RAD23B (Ubiquitin receptor RAD23b) in Arabidopsis thaliana

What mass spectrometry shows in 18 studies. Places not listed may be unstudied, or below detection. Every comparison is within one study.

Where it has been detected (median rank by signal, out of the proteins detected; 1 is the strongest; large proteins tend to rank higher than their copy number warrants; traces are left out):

* cell suspension culture	#1300 of 4800 (1 study)
* shoot	#1600 of 6100 (2 studies, 550 to 2600)
* root	#2000 of 7100 (4 studies, 790 to 3200)
* whole plant	#2400 of 7700 (2 studies, 2300 to 2500)
* mature pollen	#1900 of 3700 (1 study)
* seedling	#2600 of 6100 (5 studies, 2200 to 4100)
* cultured cells	#2500 of 5100 (2 studies, 1900 to 3100)
* leaf epidermis	#2400 of 3700 (1 study)
* seed	#4100 of 7800 (1 study)

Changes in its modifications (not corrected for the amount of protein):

* K54 ubiquitination (K-ε-GG) (Q84L33): dexamethasone (10 µM, 6 h, VND7 induction) vs mock, in VND7-VP16-GR line [10-day-old Arabidopsis thaliana seedlings]: 2.2× higher (n=4)